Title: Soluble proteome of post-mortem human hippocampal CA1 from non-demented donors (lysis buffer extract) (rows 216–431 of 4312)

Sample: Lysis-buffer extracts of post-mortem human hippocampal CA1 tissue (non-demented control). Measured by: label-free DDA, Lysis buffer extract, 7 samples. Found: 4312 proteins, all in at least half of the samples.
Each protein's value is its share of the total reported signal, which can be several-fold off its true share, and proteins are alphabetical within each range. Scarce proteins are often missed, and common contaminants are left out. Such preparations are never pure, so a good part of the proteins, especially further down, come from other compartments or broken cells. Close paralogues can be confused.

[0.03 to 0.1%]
gene	protein
AAK1	AP2-associated protein kinase 1
AARS1	Alanine--tRNA ligase, cytoplasmic
ABAT	4-aminobutyrate aminotransferase, mitochondrial
ABRAXAS2	BRISC complex subunit Abraxas 2
ACE	Angiotensin-converting enzyme
ACOT7	Cytosolic acyl coenzyme A thioester hydrolase
ACTBL2	Beta-actin-like protein 2
ACTN4	Alpha-actinin-4
ACYP2	Acylphosphatase-2
ADIRF	Adipogenesis regulatory factor
AFDN	Afadin
AGL	Glycogen debranching enzyme
AHCYL1	S-adenosylhomocysteine hydrolase-like protein 1
AK1	Adenylate kinase isoenzyme 1
AKAP7	A-kinase anchor protein 7 isoform gamma
ALCAM	CD166 antigen
ALDH1A1	Aldehyde dehydrogenase 1A1
ALDH2	Aldehyde dehydrogenase, mitochondrial
ALDH5A1	Succinate-semialdehyde dehydrogenase, mitochondrial
ALDH7A1	Alpha-aminoadipic semialdehyde dehydrogenase
AMER2	APC membrane recruitment protein 2
ANXA5	Annexin A5
APEH	Acylamino-acid-releasing enzyme
APLP2	Amyloid beta precursor like protein 2
APOE	Apolipoprotein E
ATOX1	Copper transport protein ATOX1
ATP1A3	Sodium/potassium-transporting ATPase subunit alpha-3
ATP5F1A	ATP synthase F(1) complex subunit alpha, mitochondrial
ATP5PO	ATP synthase peripheral stalk subunit OSCP, mitochondrial
ATP6V1B2	V-type proton ATPase subunit B, brain isoform
ATP6V1G2	V-type proton ATPase subunit G 2
BAG3	BAG family molecular chaperone regulator 3
BAG6	Large proline-rich protein BAG6
BCAN	Brevican core protein
C3	Complement C3
CA2	Carbonic anhydrase 2
CALB1	Calbindin
CALB2	Calretinin
CALR	Calreticulin
CAMKV	CaM kinase-like vesicle-associated protein
CAND1	Cullin-associated NEDD8-dissociated protein 1
CAP1	Adenylyl cyclase-associated protein 1
CAPS	Calcyphosin
CAT	Catalase
CAV1	Caveolin-1
CBR1	Carbonyl reductase [NADPH] 1
CCT4	T-complex protein 1 subunit delta
CD47	Leukocyte surface antigen CD47
CDKN1B	Cyclin-dependent kinase inhibitor 1B
CEND1	Cell cycle exit and neuronal differentiation protein 1
CFB	Complement factor B
CHL1	Neural cell adhesion molecule L1-like protein
CHMP6	Charged multivesicular body protein 6
CLIP1	CAP-Gly domain-containing linker protein 1
CLIP2	CAP-Gly domain-containing linker protein 2
CNTNAP2	Contactin-associated protein-like 2
COTL1	Coactosin-like protein
COX5B	Cytochrome c oxidase subunit 5B, mitochondrial
CP	Ceruloplasmin
CPPED1	Serine/threonine-protein phosphatase CPPED1
CRACDL	CRACD-like protein
CRYAA	Alpha-crystallin A chain
CRYAB	Alpha-crystallin B chain
CRYBA1	Beta-crystallin A3
CS	Citrate synthase, mitochondrial
CTSD	Cathepsin D
DAZAP1	DAZ-associated protein 1
DBNL	Drebrin-like protein
DCTN1	Dynactin subunit 1
DMTN	Dematin
DPYSL3	Dihydropyrimidinase-related protein 3
DPYSL4	Dihydropyrimidinase-related protein 4
ECH1	Delta(3,5)-Delta(2,4)-dienoyl-CoA isomerase, mitochondrial
EIF3L	Eukaryotic translation initiation factor 3 subunit L
EIF4B	Eukaryotic translation initiation factor 4B
ENSA	Alpha-endosulfine
EPB41L1	Band 4.1-like protein 1
EPS15L1	Epidermal growth factor receptor substrate 15-like 1
ETFDH	Electron transfer flavoprotein-ubiquinone oxidoreductase, mitochondrial
F2	Prothrombin
FKBP1A	Peptidyl-prolyl cis-trans isomerase FKBP1A
FTH1	Ferritin heavy chain
GC	Vitamin D-binding protein
GLO1	Lactoylglutathione lyase
GLRX	Glutaredoxin-1
GLUD1	Glutamate dehydrogenase 1, mitochondrial
GMFB	Glia maturation factor beta
GNAO1	Guanine nucleotide-binding protein G(o) subunit alpha
GNPDA1	Glucosamine-6-phosphate deaminase 1
GPX1	Glutathione peroxidase 1
GSN	Gelsolin
GSTO1	Glutathione S-transferase omega-1
HADHB	Trifunctional enzyme subunit beta, mitochondrial
HBD	Hemoglobin subunit delta
HBS1L	HBS1-like protein
HDAC11	Histone deacetylase 11
HDGF	Hepatoma-derived growth factor
HK2	Hexokinase-2
HMGB1	High mobility group protein B1
HNRNPD	Heterogeneous nuclear ribonucleoprotein D0
HNRNPK	Heterogeneous nuclear ribonucleoprotein K
HNRNPM	Heterogeneous nuclear ribonucleoprotein M
HSP90AA1	Heat shock protein HSP 90-alpha
HSPA1B	Heat shock 70 kDa protein 1B
HSPA4	Heat shock 70 kDa protein 4
HSPA4L	Heat shock 70 kDa protein 4L
HSPA5	Endoplasmic reticulum chaperone BiP
HSPA9	Stress-70 protein, mitochondrial
HSPB8	Heat shock protein beta-8
IGKC	Immunoglobulin kappa constant
IMMT	MICOS complex subunit MIC60
ISCU	Iron-sulfur cluster assembly enzyme ISCU
KHSRP	Far upstream element-binding protein 2
KIAA1143	Uncharacterized protein KIAA1143
KIAA1217	Sickle tail protein homolog
KIAA1671	Uncharacterized protein KIAA1671
LAP3	Cytosol aminopeptidase
LASP1	LIM and SH3 domain protein 1
LMAN2	Vesicular integral-membrane protein VIP36
LMNB1	Lamin-B1
LSAMP	Limbic system-associated membrane protein
MAG	Myelin-associated glycoprotein
MARCKSL1	MARCKS-related protein
ME1	NADP-dependent malic enzyme
ME3	NADP-dependent malic enzyme, mitochondrial
MFGE8	Lactadherin
MIF	Macrophage migration inhibitory factor
MSN	Moesin
MTDH	Protein LYRIC
MTHFD1	C-1-tetrahydrofolate synthase, cytoplasmic
MTPN	Myotrophin
MYG1	MYG1 exonuclease
MYH14	Myosin-14
NAXD	ATP-dependent (S)-NAD(P)H-hydrate dehydratase
NCAN	Neurocan core protein
NDUFAB1	Acyl carrier protein, mitochondrial
NDUFS2	NADH dehydrogenase [ubiquinone] iron-sulfur protein 2, mitochondrial
NEDD8	Ubiquitin-like protein NEDD8
NEFH	Neurofilament heavy polypeptide
NFASC	Neurofascin
NRCAM	Neuronal cell adhesion molecule
NSFL1C	NSFL1 cofactor p47
NUCB1	Nucleobindin-1
NUMA1	Nuclear mitotic apparatus protein 1
OMG	Oligodendrocyte-myelin glycoprotein
OXCT1	Succinyl-CoA:3-ketoacid coenzyme A transferase 1, mitochondrial
OXR1	Oxidation resistance protein 1
PARVA	Alpha-parvin
PCLO	Protein piccolo
PDHA1	Pyruvate dehydrogenase E1 component subunit alpha, somatic form, mitochondrial
PDXK	Pyridoxal kinase
PEX14	Peroxisomal membrane protein PEX14
PFKM	ATP-dependent 6-phosphofructokinase, muscle type
PGAM1	Phosphoglycerate mutase 1
PGD	6-phosphogluconate dehydrogenase, decarboxylating
PGRMC1	Membrane-associated progesterone receptor component 1
PLP1	Myelin proteolipid protein
PPP1R12A	Protein phosphatase 1 regulatory subunit 12A
PRKCSH	Glucosidase 2 subunit beta
PROM1	Prominin-1
PSAT1	Phosphoserine aminotransferase
PSMA3	Proteasome subunit alpha type-3
PSMA6	Proteasome subunit alpha type-6
PSMA7	Proteasome subunit alpha type-7
PSMB4	Proteasome subunit beta type-4
PSMB6	Proteasome subunit beta type-6
PTGDS	Prostaglandin-H2 D-isomerase
PTMA	Prothymosin alpha
PYGL	Glycogen phosphorylase, liver form
QDPR	Dihydropteridine reductase
RAC1	Ras-related C3 botulinum toxin substrate 1
RAPH1	Ras-associated and pleckstrin homology domains-containing protein 1
RDX	Radixin
RIDA	2-iminobutanoate/2-iminopropanoate deaminase
RLBP1	Retinaldehyde-binding protein 1
RPL10	Large ribosomal subunit protein uL16
RPL18A	Large ribosomal subunit protein eL20
RPLP2	Large ribosomal subunit protein P2
RPS25	Small ribosomal subunit protein eS25
RRBP1	Ribosome-binding protein 1
RTN3	Reticulon-3
SCGN	Secretagogin
SCRN1	Secernin-1
SDHA	Succinate dehydrogenase [ubiquinone] flavoprotein subunit, mitochondrial
SELENBP1	Methanethiol oxidase
SEPTIN7	Septin-7
SEPTIN9	Septin-9
SET	Protein SET
SH3BGRL3	SH3 domain-binding glutamic acid-rich-like protein 3
SHTN1	Shootin-1
SLC1A2	Excitatory amino acid transporter 2
SLC8A2	Sodium/calcium exchanger 2
SORBS1	Sorbin and SH3 domain-containing protein 1
SORD	Sorbitol dehydrogenase
SSBP1	Single-stranded DNA-binding protein, mitochondrial
STX12	Syntaxin-12
STX7	Syntaxin-7
SYNJ1	Synaptojanin-1
SZRD1	SUZ RNA-binding domain-containing
TBCB	Tubulin-folding cofactor B
TGM2	Protein-glutamine gamma-glutamyltransferase 2
THY1	Thy-1 membrane glycoprotein
TJP2	Tight junction protein 2
TMOD2	Tropomodulin-2
TNR	Tenascin-R
TPR	Nucleoprotein TPR
TXNRD1	Thioredoxin reductase 1, cytoplasmic
UBE2L3	Ubiquitin-conjugating enzyme E2 L3
VAMP2	Vesicle-associated membrane protein 2
VAPB	Vesicle-associated membrane protein-associated protein B/C
VGF	Neurosecretory protein VGF
WDR1	WD repeat-containing protein 1
WDR5	WD repeat-containing protein 5
YWHAB	14-3-3 protein beta/alpha
YWHAH	14-3-3 protein eta
YWHAQ	14-3-3 protein theta